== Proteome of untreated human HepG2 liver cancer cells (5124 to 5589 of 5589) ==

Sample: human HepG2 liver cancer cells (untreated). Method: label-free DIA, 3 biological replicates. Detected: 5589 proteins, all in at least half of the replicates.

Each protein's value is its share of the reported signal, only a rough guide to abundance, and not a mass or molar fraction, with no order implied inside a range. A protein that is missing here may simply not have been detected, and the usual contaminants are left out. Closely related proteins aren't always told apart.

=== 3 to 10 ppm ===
* AAGAB [Q6PD74]
* ABCA1 [O95477]
* ABR [Q12979]
* ACAP2 [Q15057]
* ADIPOR1 [Q96A54]
* AEBP2 [Q6ZN18]
* AFMID [Q63HM1]
* AFTPH [Q6ULP2]
* AHR [P35869]
* AKT1S1 [Q96B36]
* ALG3 [Q92685]
* ALKBH2 [Q6NS38]
* ALKBH5 [Q6P6C2]
* ANK2 [Q01484]
* ANKRD13A [Q8IZ07]
* ANTXR2 [P58335]
* AOX1 [Q06278]
* APOA5 [Q6Q788]
* ARFIP2 [P53365]
* ARHGAP21 [Q5T5U3]
* ARHGEF11 [O15085]
* ARVCF [O00192]
* ASAP1 [Q9ULH1]
* ASRGL1 [Q7L266]
* ATG101 [Q9BSB4]
* ATG7 [O95352]
* ATP13A3 [Q9H7F0]
* ATP2C2 [O75185]
* ATR [Q13535]
* AXIN1 [O15169]
* AXIN2 [Q9Y2T1]
* BCAP29 [Q9UHQ4]
* BEND3 [Q5T5X7]
* BIRC2 [Q13490]
* BLOC1S3 [Q6QNY0]
* BTN2A1 [Q7KYR7]
* BUD13 [Q9BRD0]
* C19orf47 [Q8N9M1]
* C1orf122 [Q6ZSJ8]
* C3orf38 [Q5JPI3]
* CA13 [Q8N1Q1]
* CABIN1 [Q9Y6J0]
* CAMLG [P49069]
* CARD19 [Q96LW7]
* CARNMT1 [Q8N4J0]
* CASP10 [Q92851]
* CASP7 [P55210]
* CBX2 [Q14781]
* CCDC137 [Q6PK04]
* CCDC90B [Q9GZT6]
* CCNL2 [Q96S94]
* CCNT2 [O60583]
* CDCA2 [Q69YH5]
* CDK5RAP2 [Q96SN8]
* CENPM [Q9NSP4]
* CHCHD4 [Q8N4Q1]
* CHMP2B [Q9UQN3]
* CHUK [O15111]
* CIZ1 [Q9ULV3]
* CLCN6 [P51797]
* CLN5 [O75503]
* CLP1 [Q92989]
* CMC1 [Q7Z7K0]
* CMTM6 [Q9NX76]
* CNOT4 [O95628]
* CNOT8 [Q9UFF9]
* COBL [O75128]
* COMMD10 [Q9Y6G5]
* COMMD9 [Q9P000]
* COQ3 [Q9NZJ6]
* COX16 [Q9P0S2]
* COX5A [P20674]
* COX6B1 [P14854]
* CREBBP [Q92793]
* CRIPT [Q9P021]
* CRLF3 [Q8IUI8]
* CROCC [Q5TZA2]
* CRYZL1 [O95825]
* CTBS [Q01459]
* CTDSP1 [Q9GZU7]
* CTH [P32929]
* CTIF [O43310]
* CTU2 [Q2VPK5]
* DGCR8 [Q8WYQ5]
* DNAJC1 [Q96KC8]
* DNAJC17 [Q9NVM6]
* DNAJC25 [Q9H1X3]
* DNAJC30 [Q96LL9]
* DNMBP [Q6XZF7]
* DOCK4 [Q8N1I0]
* DOLPP1 [Q86YN1]
* EIF1AD [Q8N9N8]
* EIF2B2 [P49770]
* ELOVL6 [Q9H5J4]
* ELP4 [Q96EB1]
* ELP5 [Q8TE02]
* ELP6 [Q0PNE2]
* EML2 [O95834]
* EML3 [Q32P44]
* ENGASE [Q8NFI3]
* ENSEMBL:ENSBTAP00000014147
* ENSEMBL:ENSBTAP00000031360
* ENSEMBL:ENSBTAP00000031900
* EOGT [Q5NDL2]
* EP300/CREBBP [Q09472]
* EPB41L1 [Q9H4G0]
* EPS15L1 [Q9UBC2]
* ERCC5 [P28715]
* ESPL1 [Q14674]
* EXOC6B [Q9Y2D4]
* F2RL1 [P55085]
* FAM114A2 [Q9NRY5]
* FAM177A1 [Q8N128]
* FAM3A [P98173]
* FAM98C [Q17RN3]
* FANCD2 [Q9BXW9]
* FASTKD1 [Q53R41]
* FBXL18 [Q96ME1]
* FBXO30 [Q8TB52]
* FBXW11 [Q9UKB1]
* FHIP2A [Q5W0V3]
* FIGNL1 [Q6PIW4]
* FILIP1 [Q7Z7B0]
* FKBP7 [Q9Y680]
* FLYWCH2 [Q96CP2]
* FOXK1 [P85037]
* FOXK2 [Q01167]
* FZR1 [Q9UM11]
* GAN [Q9H2C0]
* GATA4 [P43694]
* GATA6 [Q92908]
* GATC [O43716]
* GET1 [O00258]
* GGA1 [Q9UJY5]
* GID8 [Q9NWU2]
* GNA12 [Q03113]
* GNL3L [Q9NVN8]
* GPAM [Q9HCL2]
* GPN1 [Q9HCN4]
* GRAMD4 [Q6IC98]
* GRK6 [P43250]
* GSTM4 [Q03013]
* GSTZ1 [O43708]
* HAUS5 [O94927]
* HDDC2 [Q7Z4H3]
* HDHD2 [Q9H0R4]
* HECTD3 [Q5T447]
* HELZ [P42694]
* HERC2 [O95714]
* HERC4 [Q5GLZ8]
* HEXIM2 [Q96MH2]
* HFE [Q30201]
* HSF1 [Q00613]
* HYAL2 [Q12891]
* ICOSLG [O75144]
* IFI30 [P13284]
* IFI35 [P80217]
* IGFBP1 [P08833]
* INO80 [Q9ULG1]
* INPP5A [Q14642]
* INPP5D [Q92835]
* INPP5K [Q9BT40]
* INPPL1 [O15357]
* INTS12 [Q96CB8]
* INTS15 [Q96N11]
* IRAK1 [P51617]
* ISG20L2 [Q9H9L3]
* JADE1 [Q6IE81]
* JADE3 [Q92613]
* KALRN [O60229]
* KATNB1 [Q9BVA0]
* KCTD9 [Q7L273]
* KDM1B [Q8NB78]
* KDM4A [O75164]
* KIAA1143 [Q96AT1]
* KIF3A [Q9Y496]
* KIF3B [O15066]
* KLHDC3 [Q9BQ90]
* KLHL36 [Q8N4N3]
* KTI12 [Q96EK9]
* LGR4 [Q9BXB1]
* LLGL1 [Q15334]
* LMTK2 [Q8IWU2]
* LRIF1 [Q5T3J3]
* LSM12 [Q3MHD2]
* LZTS2 [Q9BRK4]
* MAP2K3/MAP2K6 [P46734]
* MAP2K7 [O14733]
* MAP3K20 [Q9NYL2]
* MAP7D1 [Q3KQU3]
* MAPK13 [O15264]
* MAPK9 [P45984]
* MARK3 [P27448]
* MAU2 [Q9Y6X3]
* MCRS1 [Q96EZ8]
* MDM2 [Q00987]
* MED12 [Q93074]
* MED14 [O60244]
* MED16 [Q9Y2X0]
* MEN1 [O00255]
* MIGA1 [Q8NAN2]
* MIGA2 [Q7L4E1]
* MINK1 [Q8N4C8]
* MLKL [Q8NB16]
* MLLT1 [Q03111]
* MLX [Q9UH92]
* MOCS1 [Q9NZB8]
* MREG [Q8N565]
* MRPS12 [O15235]
* MTFMT [Q96DP5]
* MTMR2 [Q13614]
* MTR [Q99707]
* MTRF1 [O75570]
* MTRR [Q9UBK8]
* MYCBP [Q99417]
* MYL6B [P14649]
* MYOF [Q9NZM1]
* MYRF [Q9Y2G1]
* NARF [Q9UHQ1]
* NCDN [Q9UBB6]
* NCKIPSD [Q9NZQ3]
* NDOR1 [Q9UHB4]
* NEDD1 [Q8NHV4]
* NEMP1 [O14524]
* NEPRO [Q6NW34]
* NFIC [P08651]
* NFIX [Q14938]
* NGEF [Q8N5V2]
* NHEJ1 [Q9H9Q4]
* NME7 [Q9Y5B8]
* NMRAL1 [Q9HBL8]
* NR5A1 [Q13285]
* NRF1 [Q16656]
* NTHL1 [P78549]
* NUDT15 [Q9NV35]
* NUDT16 [Q96DE0]
* NUS1 [Q96E22]
* OSBPL10 [Q9BXB5]
* OTUD7B [Q6GQQ9]
* P3H4 [Q92791]
* PALLD [Q8WX93]
* PALS1 [Q8N3R9]
* PARP10 [Q53GL7]
* PDCD2L [Q9BRP1]
* PDCD5 [O14737]
* PDE4DIP [Q5VU43]
* PEDS1 [A5PLL7]
* PEF1 [Q9UBV8]
* PHAX [Q9H814]
* PI4K2B [Q8TCG2]
* PI4KB [Q9UBF8]
* PIEZO1 [Q92508]
* PIGX [Q8TBF5]
* PIK3R2 [O00459]
* PIKFYVE [Q9Y2I7]
* PLCB4 [Q15147]
* PLCD3 [Q8N3E9]
* PLD2 [O14939]
* PLEKHA7 [Q6IQ23]
* PLEKHO2 [Q8TD55]
* PLSCR3 [Q9NRY6]
* PMVK [Q15126]
* PNISR [Q8TF01]
* POLR2I [P36954]
* POMGNT1 [Q8WZA1]
* POMK [Q9H5K3]
* POU2F1 [P14859]
* PPP1R11 [O60927]
* PPP1R12C [Q9BZL4]
* PPP1R14B [Q96C90]
* PPP1R9A [Q9ULJ8]
* PPP2R5C [Q13362]
* PRCC [Q92733]
* PRKCZ [Q05513]
* PRKD2 [Q9BZL6]
* PRKRIP1 [Q9H875]
* PSMG3 [Q9BT73]
* PTK2 [Q05397]
* PTPN6 [P29350]
* PUS7L [Q9H0K6]
* PUSL1 [Q8N0Z8]
* PXMP2 [Q9NR77]
* RANBP6 [O60518]
* RAPGEF6 [Q8TEU7]
* RBIS [Q8N0T1]
* RCOR3 [Q9P2K3]
* REL [Q04864]
* RGPD5 [Q99666]
* RHBDD1 [Q8TEB9]
* RHBDF2 [Q6PJF5]
* RHOF [Q9HBH0]
* RHPN2 [Q8IUC4]
* RINT1 [Q6NUQ1]
* RMND5A [Q9H871]
* RNASEH2B [Q5TBB1]
* RNASEH2C [Q8TDP1]
* RNF123 [Q5XPI4]
* RNF167 [Q9H6Y7]
* RNF25 [Q96BH1]
* RNGTT [O60942]
* RPAP1 [Q9BWH6]
* RPL26L1 [Q9UNX3]
* RPRD1A [Q96P16]
* RSBN1 [Q5VWQ0]
* RWDD1 [Q9H446]
* RYBP [Q8N488]
* SAMD4B [Q5PRF9]
* SBF1 [O95248]
* SCRN3 [Q0VDG4]
* SEC22A [Q96IW7]
* SEMA4C [Q9C0C4]
* SEMA4G [Q9NTN9]
* SENP1 [Q9P0U3]
* SERGEF [Q9UGK8]
* SESTD1 [Q86VW0]
* SH3BP1 [Q9Y3L3]
* SHB [Q15464]
* SHOC2 [Q9UQ13]
* SHROOM1 [Q2M3G4]
* SIN3B [O75182]
* SIRT3 [Q9NTG7]
* SIRT6 [Q8N6T7]
* SKI [P12755]
* SLBP [Q14493]
* SLC16A10 [Q8TF71]
* SLC25A16 [P16260]
* SLC25A33 [Q9BSK2]
* SLC35B1 [P78383]
* SLC47A1 [Q96FL8]
* SLC4A7 [Q9Y6M7]
* SLC6A6 [P31641]
* SMAD3 [P84022]
* SMARCAD1 [Q9H4L7]
* SMARCAL1 [Q9NZC9]
* SMG6 [Q86US8]
* SMYD3 [Q9H7B4]
* SNX15 [Q9NRS6]
* SNX30 [Q5VWJ9]
* SNX7 [Q9UNH6]
* SPAG5 [Q96R06]
* SPC25 [Q9HBM1]
* SPINK1 [P00995]
* SPTY2D1 [Q68D10]
* SRD5A3 [Q9H8P0]
* SRGAP2 [O75044]
* SRPK2 [P78362]
* STARD3 [Q14849]
* STK32C [Q86UX6]
* STK38L [Q9Y2H1]
* STRN4 [Q9NRL3]
* STXBP1 [P61764]
* SVIP [Q8NHG7]
* SZRD1 [Q7Z422]
* TAB2 [Q9NYJ8]
* TACC3 [Q9Y6A5]
* TAF1 [P21675]
* TAF7 [Q15545]
* TAF9 [Q16594]
* TAOK2 [Q9UL54]
* TAOK3 [Q9H2K8]
* TAPBPL [Q9BX59]
* TAPT1 [Q6NXT6]
* TBC1D20 [Q96BZ9]
* TCEAL4 [Q96EI5]
* TCF20 [Q9UGU0]
* TCF7L2 [Q9NQB0]
* TDRD3 [Q9H7E2]
* TEX2 [Q8IWB9]
* THAP11 [Q96EK4]
* THAP4 [Q8WY91]
* THUMPD3 [Q9BV44]
* TIMP1 [P01033]
* TLCD3A [Q8TBR7]
* TMCO3 [Q6UWJ1]
* TMEM186 [Q96B77]
* TNFRSF1A [P19438]
* TPCN1 [Q9ULQ1]
* TPRN [Q4KMQ1]
* TRAPPC10 [P48553]
* TRAPPC6B [Q86SZ2]
* TRAPPC8 [Q9Y2L5]
* TRIM15 [Q9C019]
* TSEN15 [Q8WW01]
* TSEN34 [Q9BSV6]
* TSR2 [Q969E8]
* TTC33 [Q6PID6]
* TTF1 [Q15361]
* TTI1 [O43156]
* TTK [P33981]
* TXNL4B [Q9NX01]
* UBE2H [P62256]
* UBE2J2 [Q8N2K1]
* UBE2L6 [O14933]
* UBQLN2/UBQLN1 [Q9UHD9]
* UBR1 [Q8IWV7]
* UBXN8 [O00124]
* UHRF2 [Q96PU4]
* UNC93B1 [Q9H1C4]
* URI1 [O94763]
* USP16 [Q9Y5T5]
* USP28 [Q96RU2]
* USP4 [Q13107]
* USP8 [P40818]
* VASN [Q6EMK4]
* VPS37A [Q8NEZ2]
* VPS39 [Q96JC1]
* VPS8 [Q8N3P4]
* WDCP [Q9H6R7]
* WDR13 [Q9H1Z4]
* WDR37 [Q9Y2I8]
* WDR45 [Q9Y484]
* WDR45B [Q5MNZ6]
* WDR89 [Q96FK6]
* XPR1 [Q9UBH6]
* YRDC [Q86U90]
* ZBTB7A [O95365]
* ZDHHC13 [Q8IUH4]
* ZDHHC5 [Q9C0B5]
* ZNF318 [Q5VUA4]
* ZNF362 [Q5T0B9]
* ZNF770 [Q6IQ21]
* ZWILCH [Q9H900]

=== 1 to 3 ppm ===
* ABCC4 [O15439]
* ABTB2 [Q8N961]
* ACBD6 [Q9BR61]
* ARHGEF39 [Q8N4T4]
* BSDC1 [Q9NW68]
* C2orf69 [Q8N8R5]
* CEP41 [Q9BYV8]
* CHP1 [Q99653]
* CHPF2 [Q9P2E5]
* DAXX [Q9UER7]
* DOCK5 [Q9H7D0]
* EDRF1 [Q3B7T1]
* ELL [P55199]
* FADD [Q13158]
* GSE1 [Q14687]
* HMGXB4 [Q9UGU5]
* HPCAL1 [P37235]
* KANSL1 [Q7Z3B3]
* KMT2A [Q03164]
* LRRC42 [Q9Y546]
* LSM3 [P62310]
* LZTR1 [Q8N653]
* MED6 [O75586]
* PLEKHA1 [Q9HB21]
* POLD3 [Q15054]
* POLE3 [Q9NRF9]
* POLR3H [Q9Y535]
* PRMT6 [Q96LA8]
* PRR12 [Q9ULL5]
* RPAP2 [Q8IXW5]
* SMG5 [Q9UPR3]
* SYTL1 [Q8IYJ3]
* TIMELESS [Q9UNS1]
* TLE3 [Q04726]
* TLK2 [Q86UE8]
* TOP3A [Q13472]
* TOPBP1 [Q92547]
* TTI2 [Q6NXR4]
* UNK [Q9C0B0]
* ZBTB11 [O95625]
* ZCRB1 [Q8TBF4]
* ZNF281 [Q9Y2X9]
* ZNF444 [Q8N0Y2]
* ZNF800 [Q2TB10]